## SM 22:1;O2/18:1

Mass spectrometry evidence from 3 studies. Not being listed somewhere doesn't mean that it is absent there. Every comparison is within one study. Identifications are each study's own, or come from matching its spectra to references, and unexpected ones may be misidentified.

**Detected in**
- blood plasma (Homo sapiens)  1 study
- Hep3B cells (Homo sapiens)  1 study
- liver (Mus musculus)  1 study